Title: Homo sapiens IRF3, Interferon regulatory factor 3 (entries 1 to 248 of 497)

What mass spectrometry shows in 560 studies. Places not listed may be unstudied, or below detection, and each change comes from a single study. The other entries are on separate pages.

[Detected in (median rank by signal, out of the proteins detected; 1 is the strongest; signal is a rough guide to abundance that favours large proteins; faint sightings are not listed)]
* HMy2.C1R cells; rank 880 of 7700 (1 study)
* LP-1 cells; rank 1100 of 8100 (1 study)
* OPM-2 cells; rank 1200 of 8100 (1 study)
* CD4+ CAR-T cells; rank 1200 of 5100 (1 study)
* NCI-H1975 cells; rank 1600 of 7900 (1 study)
* jejunal enteroids; rank 1500 of 6700 (1 study)
* PSN1 cells; rank 1800 of 8900 (1 study)
* JHOC-5 cells; rank 1400 of 5100 (1 study)
* HGEK-16 gingival keratinocytes; rank 1100 of 3100 (1 study)
* HGEK-16 gingival keratinocytes (Homo sapiens with Aggregatibacter actinomycetemcomitans); rank 1200 of 3300 (1 study)
* HGEK-16 gingival keratinocytes (Homo sapiens with Aggregatibacter aphrophilus); rank 1200 of 3300 (1 study)
* limbal epithelial stem cells; rank 1300 of 4100 (1 study)
* A431 cells; rank 1600 of 6200 (2 studies, 1000 to 2200)
* A2780 cells; rank 1800 of 7300 (3 studies, 1300 to 3500)
* CD8+ CAR-T cells; rank 1600 of 6400 (1 study)
* KM12SM cells; rank 1700 of 6700 (1 study)
* EGI-1 cells; rank 1600 of 5800 (1 study)
* patient-derived glioblastoma cells; rank 1400 of 4100 (1 study)
* bone marrow mesenchymal stem cells; rank 1400 of 4000 (1 study)
* lymphoma cell lines; rank 2100 of 9100 (1 study)
* HGEK-16 gingival keratinocytes (Homo sapiens with Aggregatibacter aphrophilus with Aggregatibacter actinomycetemcomitans); rank 1300 of 3300 (1 study)
* NCI-H2030 cells; rank 1800 of 6200 (1 study)
* LPS141 cells; rank 1800 of 6600 (1 study)
* H460 cells; rank 1800 of 6500 (1 study)
* KM12C cells; rank 1900 of 6800 (1 study)
* BT40 cells; rank 1600 of 4600 (1 study)
* Hs 578T cells; rank 1700 of 5500 (1 study)
* memory T cells; rank 1700 of 5500 (1 study)
* SK-MEL-147 cells; rank 2100 of 8000 (1 study)
* MV4-11 cells; rank 2000 of 7000 (4 studies, 1300 to 3300)
* cultured adipocytes; rank 1900 of 6000 (1 study)
* prostate tumor orthograft (Homo sapiens with Mus musculus); rank 1300 of 3000 (1 study)
* IGROV1 cells; rank 1700 of 5200 (1 study)
* SW480 cells; rank 2100 of 7400 (6 studies, 1400 to 3400)
* BLM cells; rank 2200 of 7700 (1 study)
* OKF6/TERT1 cells; rank 1600 of 4100 (1 study)
* chronic lymphocytic leukemia cells; rank 1500 of 3800 (3 studies, 980 to 1900)
* CHME3 cells; rank 1500 of 3800 (1 study)
* OVSAHO cells; rank 1800 of 5000 (1 study)
* LM3 cells; rank 1900 of 5300 (1 study)
* KURAMOCHI cells; rank 1900 of 5100 (1 study)
* COR-L24 cells; rank 2400 of 8500 (1 study)
* naive T cells; rank 2000 of 5400 (1 study)
* MDA-MB-468 cells; rank 2200 of 6700 (3 studies, 2200 to 3000)
* cholangiocytes; rank 2300 of 7500 (1 study)
* H1299 cells; rank 2400 of 7500 (2 studies, 1100 to 3700)
* SK-MEL-2 cells; rank 2500 of 8000 (1 study)
* iPS cells; rank 2400 of 7100 (2 studies, 1900 to 2900)
* induced pluripotent stem cells; rank 2500 of 7700 (15 studies, middle half 1900 to 3400)
* PC-3 cells; rank 2300 of 6600 (8 studies, middle half 1800 to 2700)
* OE33 cells; rank 2100 of 5500 (1 study)
* H9 embryonic stem cells; rank 1900 of 4600 (1 study)
* HLE-B3 cells; rank 2000 of 4600 (1 study)
* tonsil; rank 2100 of 5000 (1 study)
* MEG-01 cells; rank 2500 of 7300 (2 studies, 2300 to 2700)
* Calu-3 cells (Homo sapiens with Severe acute respiratory syndrome coronavirus 2); rank 2500 of 7400 (4 studies, 1600 to 3400)
* brain organoids (Homo sapiens with Oropouche virus); rank 2100 of 5200 (1 study)
* Merkel cell carcinoma xenograft tumor (Homo sapiens with Mus musculus); rank 3100 of 11000 (1 study)
* pancreatic cancer cell lines; rank 1800 of 3500 (1 study)
* rectal cancer; rank 1900 of 4000 (1 study)
* NIH:OVCAR-3 cells; rank 2100 of 4900 (1 study)
* DU145 cells; rank 2400 of 6200 (2 studies, 1500 to 3200)
* jejunal enterocytes; rank 2400 of 6200 (1 study)
* iPSC-derived cardiomyocyte differentiation culture; rank 2000 of 4400 (1 study)
* MM.1S cells; rank 2400 of 6400 (6 studies, 1800 to 5200)
* regulatory T cells; rank 1700 of 3100 (1 study)
* trophectoderm-like cells; rank 2800 of 8600 (1 study)
* MCF-7 cells; rank 2400 of 6400 (20 studies, middle half 2200 to 3100)
* exocrine pancreas; rank 2500 of 6700 (1 study)
* pancreatic tumor; rank 2800 of 8200 (2 studies, 2300 to 3200)
* cultured breast cell line; rank 2600 of 6900 (1 study)
* DLD-1 cells; rank 2700 of 7800 (4 studies, 2200 to 4200)
* alveolar type 2 epithelial cells; rank 1600 of 2600 (1 study)
* A375R cells; rank 2300 of 5600 (1 study)
* lung; rank 3100 of 9800 (2 studies, 3000 to 3200)
* HPAC cells; rank 2500 of 6100 (1 study)
* AMO-1 cells; rank 2300 of 5300 (1 study)
* ES-2 cells; rank 2200 of 4800 (1 study)
* placenta barrier model; rank 2700 of 7000 (1 study)
* CD4+CCR6+ T cells; rank 2300 of 5000 (1 study)
* A431/CCKBR cells; rank 1900 of 3500 (1 study)
* CaOV3 cells; rank 2300 of 5000 (1 study)
* articular chondrocytes; rank 2700 of 7200 (1 study)
* AC16 cells (Homo sapiens with Severe acute respiratory syndrome coronavirus 2); rank 2100 of 4400 (1 study)
* NCH82 cells; rank 1600 of 2600 (1 study)
* Calu-3 cells; rank 2800 of 7400 (2 studies, 1800 to 3700)
* keratinocytes; rank 2100 of 4100 (4 studies, 1600 to 2900)
* Jurkat cells; rank 2700 of 7100 (10 studies, middle half 2400 to 3800)
* jejunal mucosa; rank 2600 of 6400 (1 study)
* A549-ACE2 cells (Homo sapiens with Severe acute respiratory syndrome-related coronavirus); rank 2500 of 5700 (1 study)
* cerebral organoids; rank 2700 of 6800 (4 studies, 2600 to 4700)
* KM12L4a cells; rank 2500 of 5600 (1 study)
* MIA PaCa-2 cells; rank 2600 of 6100 (7 studies, 2200 to 3500)
* dental pulp stem cells; rank 2200 of 4400 (1 study)
* U1 cells (Homo sapiens with Human immunodeficiency virus 1); rank 2700 of 6400 (1 study)
* A375 cells; rank 2800 of 6900 (6 studies, 1900 to 4900)
* SCC13 cells; rank 2200 of 4400 (1 study)
* conventional CD4+ T cells; rank 1800 of 3000 (1 study)
* lung endothelial cells; rank 3100 of 8500 (1 study)
* LX-2 cells; rank 2900 of 7300 (2 studies, 2100 to 3600)
* blood outgrowth endothelial cells; rank 3100 of 8300 (1 study)
* kidney endothelial cells; rank 3100 of 8500 (1 study)
* LNCaP cells; rank 2700 of 6300 (5 studies, 1800 to 4400)
* THP-1 cells; rank 2700 of 6000 (9 studies, middle half 1700 to 3700)
* bronchial epithelial cells (Homo sapiens with Severe acute respiratory syndrome coronavirus 2); rank 2500 of 5400 (1 study)
* SK-OV-3 cells; rank 2400 of 4900 (2 studies, 1700 to 3100)
* RKO cells; rank 2700 of 5900 (3 studies, 770 to 3100)
* SEM cells; rank 3100 of 8100 (1 study)
* A549 cells (Homo sapiens with Influenza A virus); rank 3200 of 8600 (3 studies, 2800 to 5300)
* D283 Med cells; rank 3400 of 9600 (1 study)
* SCaBER cells; rank 2600 of 5400 (1 study)
* AC16 cells; rank 2800 of 6500 (2 studies, 1900 to 3700)
* iPSC-derived midbrain dopaminergic neurons; rank 2900 of 6800 (2 studies, 2400 to 3300)
* head and neck squamous cell carcinoma tumor; rank 3300 of 9200 (1 study)
* MOLM-13 cells; rank 3000 of 7600 (2 studies, 2700 to 3400)
* HCCLM3 cells; rank 2700 of 5800 (1 study)
* cervical squamous cell carcinoma cells; rank 2800 of 6300 (1 study)
* melanoma; rank 3000 of 7300 (3 studies, 1600 to 3900)
* colorectal adenoma; rank 2800 of 6300 (2 studies, 2000 to 3500)
* Caco-2 cells; rank 2700 of 6000 (4 studies, 1600 to 3800)
* LS180 cells; rank 3700 of 11000 (1 study)
* A549 cells; rank 3000 of 7100 (20 studies, middle half 2200 to 3400)
* K562 cells; rank 2800 of 6200 (19 studies, middle half 2400 to 3500)
* bronchial epithelial cells; rank 2600 of 5500 (1 study)
* OV81.2 cells; rank 3000 of 7200 (1 study)
* BJ-5ta cells; rank 2800 of 6400 (1 study)
* OECM-1 cells; rank 2900 of 6700 (1 study)
* cultured cancer cells; rank 3200 of 8300 (1 study)
* ChiPS4 cells; rank 2200 of 3900 (1 study)
* hTERT RPE-1 cells; rank 3100 of 7800 (2 studies, 3000 to 3300)
* LS1034 cells; rank 3200 of 7900 (1 study)
* A673 cells; rank 2800 of 6300 (1 study)
* pancreatic cancer cells; rank 3000 of 7000 (2 studies, 1800 to 4200)
* SNU-C5 cells (Homo sapiens with Escherichia coli); rank 3400 of 9100 (1 study)
* mobilized peripheral blood CD34+ cells; rank 3300 of 8300 (1 study)
* choroid plexus organoids; rank 2800 of 6300 (1 study)
* glioblastoma cells; rank 3300 of 8700 (2 studies, 2900 to 3800)
* brain endothelial cells; rank 3300 of 8500 (1 study)
* THP-1 macrophages; rank 2700 of 5500 (5 studies, 2300 to 3500)
* ovarian tumor; rank 3300 of 8100 (2 studies, 2900 to 3600)
* NCI-H660 cells; rank 3500 of 9500 (1 study)
* lung tumor; rank 2900 of 6600 (3 studies, 2800 to 4000)
* iPSC-derived macrophages; rank 3500 of 9100 (1 study)
* aortic smooth muscle cells; rank 2600 of 5300 (1 study)
* liver endothelial cells; rank 3300 of 8400 (1 study)
* MDA-MB-231 cells; rank 2700 of 5700 (17 studies, middle half 2300 to 3200)
* SaOS-2 cells; rank 3000 of 7000 (1 study)
* colon goblet cells; rank 3000 of 6800 (1 study)
* urothelial tumoroids; rank 2300 of 3800 (1 study)
* mammary epithelial and breast cancer cell lines; rank 2400 of 4300 (1 study)
* ovarian clear cell carcinoma cells; rank 2900 of 6100 (1 study)
* H4 cells; rank 2600 of 5100 (1 study)
* H441 cells; rank 3200 of 7700 (2 studies, 2800 to 3700)
* Burkitt lymphoma tumor; rank 2600 of 4900 (1 study)
* cardiac endothelial cells; rank 3400 of 8400 (1 study)
* BT-474 cells; rank 3300 of 8000 (2 studies, 2400 to 4200)
* fibroblasts (Homo sapiens with Murine respirovirus); rank 3200 of 7300 (1 study)
* pancreatic stellate cells; rank 2400 of 4200 (1 study)
* coronary artery endothelial cells; rank 2600 of 4800 (1 study)
* SNU-C5 cells; rank 3300 of 8000 (1 study)
* SW620 cells; rank 3100 of 6800 (3 studies, 2400 to 3800)
* stem cell-derived islets; rank 2600 of 4700 (1 study)
* germinal vesicle oocytes; rank 2900 of 6000 (1 study)
* myotubes; rank 2600 of 4800 (1 study)
* dermal lymphatic endothelial cells; rank 2500 of 4600 (1 study)
* skin fibroblasts; rank 3000 of 6500 (2 studies, 2500 to 3600)
* blood platelets; rank 2400 of 4100 (1 study)
* dermal microvascular endothelial cells; rank 3100 of 6700 (2 studies, 2300 to 3800)
* aortic endothelial cells; rank 3500 of 8600 (1 study)
* hepatocytes; rank 2500 of 4300 (2 studies, 2300 to 2600)
* MRC-5 cells; rank 2900 of 5900 (1 study)
* mesenchymal stem cells; rank 3100 of 6900 (2 studies, 2000 to 4200)
* U937 cells; rank 2900 of 5800 (5 studies, 2100 to 4500)
* blood neutrophils; rank 2500 of 4300 (4 studies, 2000 to 2700)
* leukemic stem/progenitor cells; rank 3400 of 7800 (1 study)
* bone marrow plasma cells; rank 2900 of 5900 (1 study)
* vertebra; rank 2900 of 5700 (1 study)
* 143B cells; rank 2600 of 4500 (1 study)
* N/TERT keratinocytes; rank 2600 of 4700 (1 study)
* Mono-Mac-6 cells; rank 2900 of 6000 (1 study)
* SW1990 cells; rank 3200 of 7000 (1 study)
* blood; rank 2200 of 3400 (1 study)
* prostate cancer cells; rank 3700 of 9600 (1 study)
* sperm; rank 3100 of 6800 (2 studies)
* lentoid bodies; rank 3600 of 8700 (1 study)
* breast tumor; rank 2900 of 5800 (2 studies, 2800 to 3000)
* KG-1a cells; rank 3000 of 6000 (1 study)
* mature monocyte-derived dendritic cells (Homo sapiens with human herpesvirus 2); rank 2400 of 3800 (1 study)
* pelvis; rank 2800 of 5400 (1 study)
* THP-1 cells (Homo sapiens with Mycobacterium marinum); rank 2100 of 3100 (1 study)
* prostate cancer organoids; rank 3200 of 7100 (1 study)
* HCT-15 cells; rank 2800 of 5400 (1 study)
* MRC-5 cells (Homo sapiens with Simian adenovirus Y25 with Severe acute respiratory syndrome coronavirus 2); rank 3000 of 5900 (1 study)
* BT-549 cells; rank 3200 of 7000 (3 studies, 800 to 4200)
* A549 cells (Homo sapiens with Severe acute respiratory syndrome coronavirus 2); rank 2900 of 5500 (2 studies, 2200 to 3500)
* OCI-AML3 cells; rank 2800 of 5200 (2 studies, 2000 to 3700)
* A549-ACE2 cells (Homo sapiens with Severe acute respiratory syndrome coronavirus 2); rank 2900 of 5400 (2 studies, 2500 to 3300)
* induced regulatory T cells; rank 2300 of 3500 (1 study)
* EOL-1 cells; rank 3000 of 5900 (1 study)
* activated CD4+ T cells; rank 2300 of 3400 (1 study)
* colorectal cancer organoids; rank 3100 of 6400 (1 study)
* HEK293T cells; rank 3100 of 6300 (22 studies, middle half 2500 to 3600)
* LS174T cells; rank 3000 of 6000 (1 study)
* iPSC-derived astrocytes; rank 3300 of 6900 (3 studies, 2700 to 3900)
* dermal fibroblasts; rank 3200 of 6400 (3 studies, 3000 to 3600)
* colon; rank 3000 of 5800 (2 studies, 2700 to 3300)
* AML blasts; rank 3000 of 5800 (2 studies, 2900 to 3100)
* iPSC-derived midbrain progenitor cells; rank 3200 of 6700 (1 study)
* monocytes; rank 2500 of 3900 (1 study)
* Caco-2 cells (Homo sapiens with Severe acute respiratory syndrome coronavirus 2); rank 3400 of 7400 (1 study)
* HEL92.1.7 cells; rank 3000 of 5800 (1 study)
* enteroids; rank 3100 of 6300 (1 study)
* SW1463 cells; rank 3700 of 8600 (1 study)
* monocyte-derived mature dendritic cells (Homo sapiens with Human alphaherpesvirus 1); rank 2500 of 3900 (1 study)
* A549 cells (Homo sapiens with Influenza B virus); rank 2900 of 5300 (1 study)
* iPSC-derived neurons; rank 3400 of 7500 (2 studies, 2900 to 4000)
* thoracic aorta; rank 3300 of 6800 (1 study)
* pancreatic islets; rank 3300 of 6900 (1 study)
* colorectal tumor; rank 3600 of 8000 (2 studies, 3400 to 3800)
* Ishikawa cells; rank 3300 of 6800 (1 study)
* cardiac organoids; rank 3300 of 6600 (1 study)
* mature monocyte-derived dendritic cells (Homo sapiens with human herpesvirus 1); rank 2500 of 3800 (1 study)
* HMC3 cells; rank 3600 of 8100 (2 studies, 2300 to 5000)
* intestinal epithelial cell monolayers; rank 3000 of 5500 (1 study)
* monocyte-derived mature dendritic cells; rank 2500 of 3900 (1 study)
* HepG2 cells; rank 3600 of 8000 (10 studies, middle half 2800 to 4000)
* intestinal organoid monolayers (Homo sapiens with microbial community); rank 3200 of 6300 (1 study)
* gastric cancer cell lines; rank 3500 of 7500 (1 study)
* RS4;11 cells; rank 3100 of 5800 (1 study)
* SK-MEL-28 cells; rank 4200 of 11000 (1 study)
* SD-1 cells; rank 3100 of 5700 (1 study)
* MCF10A cells; rank 3500 of 7300 (4 studies, 1400 to 4000)
* HEK293A cells; rank 2700 of 4400 (1 study)
* PEER cells; rank 2400 of 3400 (1 study)
* endothelial colony forming cells; rank 3700 of 8300 (1 study)
* OCI-AML2 cells; rank 3000 of 5200 (2 studies, 2800 to 3100)
* PL-21 cells; rank 3100 of 5700 (1 study)
* KG-1 cells; rank 3200 of 6000 (1 study)
* A549-hACE2 cells; rank 3300 of 6700 (1 study)
* bronchial epithelial cells (Homo sapiens with Severe acute respiratory syndrome-related coronavirus); rank 3000 of 5400 (1 study)
* T cells; rank 2700 of 4200 (4 studies, 1500 to 3200)
* A549-hACE2 cells (Homo sapiens with Severe acute respiratory syndrome coronavirus 2); rank 3400 of 6700 (1 study)
* Kasumi-1 cells; rank 3200 of 5900 (1 study)
* HT-29 cells; rank 3600 of 7500 (5 studies, 2000 to 4600)
* embryonic stem cells; rank 3500 of 7200 (5 studies, 2300 to 5500)
* A549-ACE2 cells; rank 3000 of 5400 (2 studies, 2600 to 3400)
* peripheral blood mononuclear cells; rank 3200 of 6100 (4 studies, 2100 to 3600)
* DAOY cells; rank 3200 of 5900 (2 studies, 2700 to 3700)